# PC O-32:0

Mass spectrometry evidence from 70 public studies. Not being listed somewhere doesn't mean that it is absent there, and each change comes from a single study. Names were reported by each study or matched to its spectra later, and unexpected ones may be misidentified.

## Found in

- blood plasma (Homo sapiens): 6 studies
- liver (Mus musculus): 6 studies
- cerebral cortex (Mus musculus): 4 studies
- brain (Mus musculus): 3 studies
- blood serum (Mus musculus): 3 studies
- heart (Mus musculus): 3 studies
- blood plasma (Rattus norvegicus): 3 studies
- blood serum (Homo sapiens): 2 studies
- skeletal muscle (Mus musculus): 2 studies
- peritoneal macrophages (Mus musculus): 2 studies
- bone marrow-derived macrophages (Mus musculus): 2 studies
- blood plasma (Mus musculus): 2 studies
- basal ganglia (Mus musculus): 2 studies
- cerebellum (Mus musculus): 2 studies
- hippocampus (Mus musculus): 2 studies
- hypothalamus (Mus musculus): 2 studies
- medulla (Mus musculus): 2 studies
- midbrain (Mus musculus): 2 studies
- olfactory bulb (Mus musculus): 2 studies
- pons (Mus musculus): 2 studies
- thalamus (Mus musculus): 2 studies
- lung (Mus musculus): 2 studies
- blood plasma (Bos taurus): 1 study
- follicular fluid (Bos taurus): 1 study
- duodenum (Canis lupus familiaris): 1 study
- ileum (Canis lupus familiaris): 1 study
- colon (Canis lupus familiaris): 1 study
- rectum (Canis lupus familiaris): 1 study
- blood plasma (Canis lupus familiaris): 1 study
- skeletal muscle (Danio rerio): 1 study
- head (Drosophila melanogaster): 1 study
- whole body (Haemonchus contortus): 1 study
- HEK293 cells (Homo sapiens): 1 study
- subcutaneous adipose tissue (Homo sapiens): 1 study
- visceral adipose tissue (Homo sapiens): 1 study
- adipocytes (Homo sapiens): 1 study
- urine (Homo sapiens): 1 study
- bronchoalveolar lavage fluid (Homo sapiens): 1 study
- K562 cells (Homo sapiens): 1 study
- iPSC-derived cardiomyocytes (Homo sapiens): 1 study
- BT-549 cells (Homo sapiens): 1 study
- CD4+ T cells (Homo sapiens): 1 study
- breast milk (Homo sapiens): 1 study
- jejunum lumen (Homo sapiens): 1 study
- liver (Homo sapiens): 1 study
- esophagus (Homo sapiens): 1 study
- 22Rv1 cells (Homo sapiens): 1 study
- hepatocytes (Homo sapiens): 1 study
- HCT116 cells (Homo sapiens): 1 study
- brain organoids (Homo sapiens): 1 study
- adipose stem cells (Homo sapiens): 1 study
- stool (Homo sapiens): 1 study
- A375 cells (Homo sapiens): 1 study
- MIA PaCa-2 cells (Homo sapiens): 1 study
- frontal cortex (Homo sapiens): 1 study
- blood (Homo sapiens): 1 study
- juvenile whole animal (Metacarcinus magister): 1 study
- whole animal (Metacarcinus magister): 1 study
- C2C12 cells (Mus musculus): 1 study
- adrenal gland (Mus musculus): 1 study
- brown adipose tissue (Mus musculus): 1 study
- ear skin (Mus musculus): 1 study
- eye (Mus musculus): 1 study
- kidney (Mus musculus): 1 study
- small intestine (Mus musculus): 1 study
- testis (Mus musculus): 1 study
- white adipose tissue (Mus musculus): 1 study
- proximal small intestine (Mus musculus): 1 study
- distal small intestine (Mus musculus): 1 study
- gastric antrum (Mus musculus): 1 study
- gastric corpus (Mus musculus): 1 study
- epididymal adipose tissue (Mus musculus): 1 study
- entorhinal cortex (Mus musculus): 1 study
- primary visual cortex (Mus musculus): 1 study
- cortical neurons (Mus musculus): 1 study
- retina (Mus musculus): 1 study
- blood serum (Mus musculus with Toxoplasma gondii): 1 study
- lung (Mus musculus with Mycobacterium tuberculosis): 1 study
- spinal cord (Mus musculus): 1 study
- mPDAC1 cells (Mus musculus): 1 study
- pancreatic tumor cancer cells (Mus musculus): 1 study
- pancreatic cancer cells (Mus musculus): 1 study
- CD4+ T cells (Mus musculus): 1 study
- blood serum (Rattus norvegicus): 1 study
- hippocampus (Rattus norvegicus): 1 study
- gastrocnemius muscle (Rattus norvegicus): 1 study
- heart (Rattus norvegicus): 1 study
- kidney (Rattus norvegicus): 1 study
- lung (Rattus norvegicus): 1 study
- liver (Rattus norvegicus): 1 study
- white adipose tissue (Rattus norvegicus): 1 study
- cultured cells (Trypanosoma brucei brucei): 1 study
- feces (microbial community with Homo sapiens): 1 study

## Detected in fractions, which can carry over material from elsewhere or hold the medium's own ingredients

- blood plasma, HDL (Homo sapiens): 1 study
- frontal cortex, extracellular vesicles (Homo sapiens): 1 study
- gastric antrum, isolated glands (Mus musculus): 1 study
- gastric corpus, isolated glands (Mus musculus): 1 study
- skeletal muscle, mitochondria (Mus musculus): 1 study

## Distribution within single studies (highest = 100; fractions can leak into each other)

- Mus musculus: hippocampus 100, hypothalamus 100, cerebral cortex 98, basal ganglia 98, down to cerebellum 48

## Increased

- MMV689028 (0.5 µM, 5 h) vs DMSO, in cultured bloodstream-form Trypanosoma brucei brucei strain 427 cells: 2x (n=4)
- aged (112 weeks) vs young (8 weeks), in liver of male C57BL/6J mice: 1.6x (n=5)
- 4 weeks after Mycobacterium tuberculosis infection vs uninfected, in lung of adult female BALB/c mice: 1.7x (n=6)
- 12 weeks after Mycobacterium tuberculosis infection vs uninfected, in lung of adult female BALB/c mice: 2x (n=5)
- lipid-depleted vs lipid-replete serum, in RPMI, in KrasG12D; Trp53-null mouse pancreatic ductal adenocarcinoma cells (mPDAC1) cultured in RPMI-1640: 2x (n=3)
- Cre-positive (Myrf loss) vs Cre-negative, 12 weeks after tamoxifen, in spinal cord of Plp1-iCKO-Myrf mice: 1.9x (n=5)

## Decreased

- tetracosactide (25 weeks) vs before treatment, in blood plasma of fasted adult Beagle dogs in the tetracosactide study: 1.8x (n=6)
- high-fat diet vs low-fat control diet, before meal, in blood plasma of rats fed a high-fat diet vs blood plasma of rats fed a low-fat control diet: 3.8x (n=10)
- high-fat diet vs low-fat control diet, after meal, in blood plasma of rats fed a high-fat diet vs blood plasma of rats fed a low-fat control diet: 4.6x (n=10)
- PTEN, TP53, CDKN2A and CDKN2B knockout vs wild type, both 4 months old, in human iPSC-derived brain organoids: 2.8x (n=5)
- 3 months after delivery vs at delivery, in breast milk of lactating women: 5.6x (n=44)
- outer layer of 3D spheroid vs 2D monolayer, in human HCT 116 colon carcinoma cells: 3.7x (n=4)
- high fat diet vs control diet, in CHCHD10 S55L heterozygous mice, in heart of 75-day-old mice: 1.7x (n=8)
- high fat diet vs control diet, in wild-type mice, in heart of 75-day-old mice: 1.8x (n=8)
- 1000 nM methotrexate (24 h) vs vehicle, in human K562 cells: 2.3x (n=10)
- Gclc knockout vs wild type, both treated with tamoxifen, in liver of adult mice with floxed Gclc treated with tamoxifen: 1.8x (n=4)
- alpha-eleostearic acid (50 uM, 24 h) vs vehicle, in RPMI, in mouse pancreatic ductal adenocarcinoma mPDAC1 cells cultured in RPMI: 1.7x (n=3)

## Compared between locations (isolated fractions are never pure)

- bone marrow-derived macrophages vs resident peritoneal macrophages, in Mus musculus: 2.4x higher (n=6)
- cerebellum vs cerebral cortex, in brain regions of 92-week-old wild-type C57BL/6N mice: 2.6x lower (n=16)